Tc00.1047053503815.10 Alkylglycerone-phosphate synthase in Trypanosoma cruzi [Q4CRU8]

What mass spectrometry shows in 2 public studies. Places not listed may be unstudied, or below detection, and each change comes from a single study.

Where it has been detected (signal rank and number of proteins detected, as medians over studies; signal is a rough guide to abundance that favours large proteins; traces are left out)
* epimastigotes; #280 of 7500 (1 study)
* amastigotes; #530 of 4700 (1 study)
* trypomastigotes; #670 of 3400 (1 study)
* cultured cells; #830 of 1900 (1 study)
* cultured cells; #890 of 1900 (1 study)